== PPP1R12B (Protein phosphatase 1 regulatory subunit 12B), Homo sapiens ==

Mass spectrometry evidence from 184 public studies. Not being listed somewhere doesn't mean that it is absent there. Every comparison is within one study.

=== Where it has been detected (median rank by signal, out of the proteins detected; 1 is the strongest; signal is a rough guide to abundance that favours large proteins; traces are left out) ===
left atrial appendage [no. 240 of 2200 (1 study)]
right atrium [no. 390 of 5200 (2 studies, 320 to 460)]
left atrium [no. 500 of 5300 (1 study)]
left ventricle [no. 510 of 5000 (5 studies, 410 to 620)]
left ventricle myocardium [no. 450 of 2700 (2 studies, 250 to 650)]
interventricular septum [no. 670 of 5400 (1 study)]
colon submucosa/wall [no. 560 of 3000 (1 study)]
heart left ventricle [no. 650 of 3100 (5 studies, 500 to 800)]
cardiac organoids [no. 850 of 5200 (2 studies, 770 to 920)]
heart [no. 710 of 2800 (5 studies, 250 to 840)]
femoral artery [no. 830 of 3600 (1 study)]
carotid artery [no. 640 of 2200 (1 study)]
skeletal muscle fibers [no. 670 of 2300 (4 studies, 580 to 970)]
right ventricle myocardium [no. 740 of 2600 (1 study)]
right atrial appendage [no. 910 of 3900 (1 study)]
iPSC-derived cardiomyocytes [no. 1000 of 4600 (6 studies, 340 to 6700)]
mitral valve [no. 420 of 780 (1 study)]
prostate [no. 760 of 2500 (2 studies, 430 to 1100)]
infrarenal aorta [no. 750 of 2300 (1 study)]
thoracic aorta [no. 1300 of 6800 (1 study)]
seminal vesicle [no. 670 of 1800 (1 study)]
appendix [no. 730 of 2000 (1 study)]
urinary bladder [no. 1200 of 4600 (1 study)]
chorionic villus [no. 460 of 680 (1 study)]
myocardium [no. 1000 of 2800 (1 study)]
coronary artery [no. 580 of 880 (1 study)]
stem cell-derived cardiomyocyte aggregates [no. 1200 of 4000 (1 study)]
olfactory mucosa [no. 1200 of 3300 (1 study)]
esophagus [no. 1200 of 3400 (1 study)]
intestine [no. 1000 of 2200 (1 study)]
occipital artery [no. 1500 of 4200 (1 study)]
skeletal muscle [no. 1200 of 2700 (11 studies, middle half 1200 to 1600)]
pancreatic stroma [no. 1800 of 5300 (1 study)]
anus [no. 1200 of 2600 (1 study)]
fibroblastic foci [no. 1300 of 2700 (1 study)]
type 1 skeletal muscle fibers [no. 1100 of 1900 (1 study)]
PANC-1 and stellate cell co-culture [no. 1200 of 2200 (1 study)]
iris [no. 1400 of 2800 (1 study)]
type 2 skeletal muscle fibers [no. 1200 of 1900 (1 study)]
carotid atherosclerotic plaque [no. 1500 of 3000 (2 studies, 860 to 2200)]
temporal artery [no. 1800 of 4200 (1 study)]
tumor [no. 2300 of 6200 (1 study)]
HBEC3-KT cells [no. 2000 of 4600 (1 study)]
cardiac microtissues [no. 1600 of 2800 (1 study)]
adrenal gland [no. 2500 of 6900 (2 studies, 1600 to 3400)]
soleus muscle [no. 2100 of 4700 (2 studies, 1200 to 3100)]
KCNR cells [no. 2900 of 8700 (1 study)]
MAST109 cells [no. 3000 of 8700 (1 study)]
ARPE-19 cells [no. 2900 of 8300 (1 study)]
spleen [no. 1900 of 3200 (1 study)]
iPSC-derived cardioids [no. 2300 of 4600 (1 study)]
SEM cells [no. 3300 of 8100 (1 study)]
colon mucosa [no. 2500 of 4600 (2 studies, 2100 to 2800)]
A549 cells (Homo sapiens with Influenza A virus) [no. 3400 of 8600 (1 study)]
coronary artery smooth muscle cells [no. 2300 of 3800 (1 study)]
SeAx cells [no. 2200 of 3500 (1 study)]
prefrontal cortex [no. 3500 of 8500 (1 study)]
lung [no. 2400 of 4100 (4 studies, 1400 to 3500)]
pancreatic neuroendocrine neoplasm [no. 3200 of 7000 (1 study)]
hippocampus [no. 2400 of 4100 (1 study)]
placental villi [no. 2200 of 3200 (1 study)]
Ewing sarcoma cells [no. 3300 of 7300 (1 study)]
exocrine pancreas parenchyma [no. 3000 of 5900 (1 study)]
MM.1S cells [no. 3600 of 8300 (1 study)]
skin [no. 2800 of 5100 (2 studies, 2700 to 2900)]
colon organoids [no. 3300 of 6800 (1 study)]
ileum [no. 2400 of 3500 (1 study)]
MD55A3 cells [no. 3500 of 7700 (1 study)]
iPSC-derived retinal pigment epithelium [no. 3500 of 7600 (1 study)]
BeWo b30 cells [no. 2600 of 4000 (1 study)]
SH-SY5Y cells [no. 3800 of 8700 (3 studies, 3500 to 5700)]
liver [no. 3500 of 7500 (2 studies, 3000 to 4100)]
iPSC-derived cardiac cells [no. 3400 of 6800 (1 study)]
Mast97 cells [no. 3900 of 8700 (1 study)]
retinal pigment epithelium [no. 3500 of 7100 (1 study)]
colorectal tumor [no. 4200 of 10000 (1 study)]
cerebral cortex [no. 3400 of 6200 (2 studies, 2600 to 4200)]
pleura [no. 3300 of 5500 (1 study)]
endometrium [no. 2800 of 4000 (1 study)]
22Rv1 cells [no. 3800 of 7300 (1 study)]
granulosa cells [no. 3300 of 5700 (1 study)]
breast [no. 3900 of 7300 (1 study)]
brain [no. 3500 of 5700 (2 studies, 2900 to 4100)]
synovial membrane [no. 3900 of 7000 (1 study)]
TIG-3 cells [no. 3800 of 6700 (1 study)]
cerebral organoids [no. 3700 of 6100 (1 study)]
pancreatic tumor [no. 4300 of 8200 (2 studies)]
KURAMOCHI cells [no. 3400 of 5100 (1 study)]
kidney [no. 3800 of 6400 (1 study)]
blood neutrophils [no. 3400 of 5000 (1 study)]
medulloblastoma [no. 4200 of 7200 (1 study)]
A549 cells [no. 4200 of 7200 (3 studies, 2700 to 5300)]
BE(2)-C cells [no. 4200 of 7400 (1 study)]
kidney tubulointerstitium [no. 4100 of 6800 (1 study)]
NB1 cells [no. 4100 of 6700 (1 study)]
lung tumor [no. 4100 of 6800 (2 studies, 3600 to 4700)]
HepG2 cells [no. 4100 of 6600 (2 studies, 3100 to 5100)]
white matter [no. 4200 of 6900 (1 study)]
colon cancer cells [no. 4000 of 6100 (1 study)]
iPSC-derived neural cells [no. 4700 of 8300 (1 study)]
HEK293T cells [no. 4400 of 7000 (2 studies, 3900 to 4900)]
synovial fibroblasts [no. 4100 of 6000 (1 study)]
Flp-In T-REx 293 cells [no. 5100 of 8300 (1 study)]
T-REx-293 cells [no. 5400 of 8900 (1 study)]
HFFF-TERT fibroblasts (Homo sapiens with Human betaherpesvirus 5) [no. 5000 of 7800 (1 study)]
transplanted colon organoids [no. 4700 of 6700 (1 study)]
head and neck squamous cell carcinoma tumor [no. 5500 of 9200 (1 study)]
KBM-7 cells [no. 5100 of 7500 (1 study)]
melanoma [no. 5100 of 7300 (1 study)]
MDA-MB-468 cells [no. 7200 of 11000 (1 study)]

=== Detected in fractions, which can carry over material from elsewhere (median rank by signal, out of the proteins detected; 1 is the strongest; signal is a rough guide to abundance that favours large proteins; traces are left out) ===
aorta, heparin cation exchange peak [no. 190 of 1900 (1 study)]
HIPEC cells, extracellular vesicles [no. 540 of 2200 (1 study)]
HIPEC cells, extracellular vesicles (Homo sapiens with Human betaherpesvirus 5) [no. 660 of 2300 (1 study)]
hippocampus, lysis buffer extract [no. 1200 of 4300 (1 study)]

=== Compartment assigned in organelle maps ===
cytosol, including cytoskeleton [HCC827 cells, NCI-H322 cells]
cytosol [NCI-H2009 cells, SGBS adipocytes]

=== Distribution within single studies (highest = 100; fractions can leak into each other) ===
MCF7 cells 100, HCC1187 cells 95, SK-BR-3 cells 94, HCC1569 cells 73, down to HCC70 cells 55
MCF7 cells 100, HCC1419 cells 87, MDA-MB-157 cells 86, T47D cells 57, down to HCC1143 cells 42
fractions of neural stem cells: nucleus 100, whole 47, cytosol 45
fractions of aorta: heparin cation exchange peak 100, whole extract 10, anion exchange late peak 1

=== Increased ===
osteogenic induction for 14 days vs growth medium (day 0), control shRNA cells [human ASC/TERT1 adipose-derived mesenchymal stem cells carrying a control shRNA vector]: 2.3x (n=3)
cortical organoids (IDMA medium) vs undifferentiated iPSCs [10-week cortical organoids differentiated from human induced pluripotent stem cells vs human induced pluripotent stem cells (UCLiOO017-A-1 line)]: quantified only in IDMA organoid (n=3)
embryoid body differentiation vs undifferentiated stem cells [embryoid bodies differentiated from human H9 embryonic stem cells vs human H9 embryonic stem cells]: 1.4x (n=3)
embryoid body differentiation vs undifferentiated stem cells [embryoid bodies differentiated from human HS980 embryonic stem cells vs human HS980 embryonic stem cells]: 1.4x (n=3)
replicative senescent vs proliferative [total lysate of human IMR90 lung fibroblasts]: quantified only in Senescent (n=4)
induced hepatocytes vs iPSCs, both control [induced hepatocytes differentiated from human iPSCs in culture vs human induced pluripotent stem cells]: quantified only in iHep control (n=5)
day 1 vs day 0 of neuronal differentiation [H9 human embryonic stem cells differentiating into induced neurons by NGN2 induction]: 1.5x (n=2)
day 2 vs day 0 of neuronal differentiation [H9 human embryonic stem cells differentiating into induced neurons by NGN2 induction]: 2.5x (n=2)
day 4 vs day 0 of neuronal differentiation [H9 human embryonic stem cells differentiating into induced neurons by NGN2 induction]: 2.8x (n=2)
day 6 vs day 0 of neuronal differentiation [H9 human embryonic stem cells differentiating into induced neurons by NGN2 induction]: 3.1x (n=2); this study has 3 more such comparisons
day 60 vs day 5 of maturation, wild type [human iPSC-derived cardiomyocytes]: 56x (n=3)
day 60 vs day 5 of maturation, cTnC D65A mutant [human iPSC-derived cardiomyocytes]: 28x (n=3)
day 10 of neuronal differentiation vs undifferentiated iPSCs [human KOLF2.1J iPSCs differentiated into neurons in culture]: 2.6x (n=5)
day 14 of neuronal differentiation vs undifferentiated iPSCs [human KOLF2.1J iPSCs differentiated into neurons in culture]: 2.4x (n=5)
day 21 of neuronal differentiation vs undifferentiated iPSCs [human KOLF2.1J iPSCs differentiated into neurons in culture]: 4.5x (n=5)
day 28 of neuronal differentiation vs undifferentiated iPSCs [human KOLF2.1J iPSCs differentiated into neurons in culture]: 5.5x (n=5)
differentiation day 1 (24 h) vs proliferating myoblasts (day -1) [immortalized human KM155C25 skeletal muscle satellite cells]: 1.4x (n=3)
differentiation day 2 (48 h) vs proliferating myoblasts (day -1) [immortalized human KM155C25 skeletal muscle satellite cells]: 2x (n=3)
differentiation day 3 (72 h) vs proliferating myoblasts (day -1) [immortalized human KM155C25 skeletal muscle satellite cells]: 3.1x (n=3)
differentiation day 4 (96 h) vs proliferating myoblasts (day -1) [immortalized human KM155C25 skeletal muscle satellite cells]: 3.9x (n=3)
palbociclib (7 days) vs DMSO, in serum-containing medium [human MDA-MB-231 breast cancer cells]: 1.4x (n=2)
formalin-fixed paraffin-embedded vs fresh frozen preservation [WHO grade I meningioma tumour tissue from patients]: 2.9x (n=8)
IGF1 supplementation vs none, day 3 of differentiation [primary human myotubes differentiated in culture from skeletal muscle myoblasts in serum-free medium]: 3x (n=4)
IGF1 supplementation vs none, day 5 of differentiation [primary human myotubes differentiated in culture from skeletal muscle myoblasts in serum-free medium]: 2.9x (n=4)
IGF1 supplementation vs none, day 7 of differentiation [primary human myotubes differentiated in culture from skeletal muscle myoblasts in serum-free medium]: 1.8x (n=4)
IGF1 supplementation vs none, day 8 of differentiation [primary human myotubes differentiated in culture from skeletal muscle myoblasts in serum-free medium]: 1.8x (n=4); this study has 4 more such comparisons
day 3 vs day 0 of neuronal induction, 2D culture [human ReNcell neural stem cells differentiated into neurons]: 1.6x (n=2)
day 8 vs day 0 of neuronal induction, 2D culture [human ReNcell neural stem cells differentiated into neurons]: 2.6x (n=2)
day 18 vs day 0 of neuronal induction, 2D culture [human ReNcell neural stem cells differentiated into neurons]: 1.9x (n=2)
day 3 vs day 0 of neuronal induction, 3D culture [human ReNcell neural stem cells differentiated into neurons]: 1.7x (n=2)
day 8 vs day 0 of neuronal induction, 3D culture [human ReNcell neural stem cells differentiated into neurons]: 1.9x (n=2)
palbociclib 6 days vs 2 days [human RPE1 cells arrested in G1 with palbociclib]: 1.5x (n=3)
differentiation for 10 days vs undifferentiated, wild type [human SH-SY5Y neuroblastoma cells]: 7.6x (n=3)
leiomyosarcoma vs undifferentiated pleomorphic sarcoma [formalin-fixed paraffin-embedded soft tissue sarcoma tumours from patients]: 1.8x (n=10)

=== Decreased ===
adrenocortical tumour vs normal adrenal tissue [adrenal gland tissue from children]: 3x (n=32)
triple-negative breast tumor vs matched adjacent non-tumor tissue [surgically resected breast tissue from patients with triple-negative breast cancer]: 2.8x (n=9)
colorectal cancer tumor vs adjacent normal tissue [colon tissue from colorectal cancer patients]: 2.3x (n=45)
colorectal cancer vs adenoma [colorectal carcinoma tissue vs colorectal adenoma tissue]: 2.7x (n=30)
MG132 vs DMSO in cysteine-free medium [human HEK293T cells]: 1.7x (n=4)
aneurysm tissue without thrombus vs control aorta [infrarenal abdominal aorta tissue from human adults]: 7x (n=5)
day 7 of differentiation vs day 0 iPSCs [human Ff-I01 iPSCs differentiated into hepatocyte-like cells in 2D culture]: 2.1x (n=3)
day 9 of differentiation vs day 0 iPSCs [human Ff-I01 iPSCs differentiated into hepatocyte-like cells in 2D culture]: 1.4x (n=3)
day 13 of differentiation vs day 0 iPSCs [human Ff-I01 iPSCs differentiated into hepatocyte-like cells in 2D culture]: 1.3x (n=3)
lung tumor vs normal tumor-adjacent tissue [lung tissue of non-small cell lung cancer patients]: 1.7x (n=25)
squamous cell carcinoma vs adenocarcinoma [early-stage non-small cell lung cancer tumours]: 1.4x (n=32)
large cell carcinoma vs adenocarcinoma [early-stage non-small cell lung cancer tumours]: 1.5x (n=22)
long-term estrogen deprivation vs parental regular medium [human MCF7 breast cancer cells]: 2x (n=3)
5 uM brequinar (7 days) vs DMSO [human PaTu-8902 pancreatic cancer cells]: 1.4x (n=3)
rosiglitazone vs DMSO (8 days) [in vitro differentiated human SGBS adipocytes]: 1.6x (n=3)
10 µM TBBPA vs DMSO (8 days) [in vitro differentiated human SGBS adipocytes]: 2.9x (n=4)
10 µM TBBPS vs DMSO (8 days) [in vitro differentiated human SGBS adipocytes]: 1.5x (n=4)
10 µM TCBPA vs DMSO (8 days) [in vitro differentiated human SGBS adipocytes]: 1.7x (n=4)
10-fold excess cysteine vs complete medium (24 h) [human SKBR3 cells]: 3.4x (n=3)
TBXT-inhibiting DARPin D4 vs control DARPin E3_5, both with non-targeting sgRNA [human UM-Chor1 chordoma cells expressing Cas9]: 2.3x (n=3)
TBXT-inhibiting DARPin D4 vs control DARPin E3_5, both with IGFBP3 knockout [human UM-Chor1 chordoma cells expressing Cas9]: 2x (n=3)

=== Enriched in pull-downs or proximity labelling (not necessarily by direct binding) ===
APEX2-HspB2 with equimolar HspB3 vs APEX2-NLS control [streptavidin pull-downs of biotinylated proteins from human HEK293T cells]: 3.2x (n=2)

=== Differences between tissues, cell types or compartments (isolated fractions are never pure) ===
late vs early endosomes, infected without amphotericin B [Homo sapiens A549 cells]: 1.6x lower (n=3)
anion exchange late peak vs protein extract [guanidine-HCl extracts of thoracic aortic aneurysm tissue from patients]: 9.8x lower (n=4)
heparin cation exchange peak vs protein extract [guanidine-HCl extracts of thoracic aortic aneurysm tissue from patients]: 8x higher (n=4)
low-density vs normal-density neutrophils, both from G-CSF-treated donors [Homo sapiens]: 7.8x lower (n=6)
nucleus vs whole cell input [human neural stem cells]: 2.1x higher (n=4)
nucleus vs cytosol [human neural stem cells]: 2.1x higher (n=4)
subacromial bursa vs supraspinatus tendon [Homo sapiens]: 1.9x higher (n=7)

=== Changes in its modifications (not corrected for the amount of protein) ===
S29 phosphorylation (O60237): 10% serum (10 min) vs untreated [human ML-1 cells]: 4.3x higher (n=4)
S420 phosphorylation (O60237): 10% serum (10 min) vs untreated [human ML-1 cells]: 1.9x higher (n=4)
S447 phosphorylation (O60237): 2 µM rosiglitazone vs solvent control [differentiated human SGBS adipocytes at day 12]: 8.4x higher (n=4)
S618 phosphorylation (O60237): differentiated adipocytes (solvent) vs preadipocytes [differentiated human SGBS adipocytes at day 12 vs human SGBS preadipocytes]: quantified only in preadipocytes (n=4)
S687 phosphorylation (O60237): 10% serum (10 min) vs untreated [human MIA PaCa-2 cells]: 3.8x lower (n=4)
S687 phosphorylation (O60237): 10% serum (10 min) vs untreated [human ML-1 cells]: 23x lower (n=4)
S687 phosphorylation (O60237): brigatinib (2.5 µM, 24 h) vs untreated [human OVCAR-8 ovarian cancer cells]: 1.6x higher (n=3)
S687 phosphorylation (O60237): copanlisib (24 h) vs vehicle control (24 h) [human pancreatic ductal adenocarcinoma cells]: 1.8x lower (n=3)
S687 phosphorylation (O60237): copanlisib plus subasumstat (24 h) vs vehicle control (24 h) [human pancreatic ductal adenocarcinoma cells]: 1.8x lower (n=3)
S823 phosphorylation (O60237): mavacamten vs DMSO control [human cardiac organoids derived from pluripotent stem cells in culture]: quantified only in Mavacamten (n=4)
S839 phosphorylation (O60237): 10% serum (10 min) vs untreated [human cardiac myocytes (HCM) in culture]: 9.3x higher (n=4)
S839 phosphorylation (O60237): 10% serum (10 min) vs untreated [human ML-1 cells]: 28x higher (n=4)
S839 phosphorylation (O60237): 2 µM rosiglitazone vs solvent control [differentiated human SGBS adipocytes at day 12]: 2.3x higher (n=4)
Y744 phosphorylation (O60237): 10% serum (10 min) vs untreated [human HepG2 cells]: 2x higher (n=4)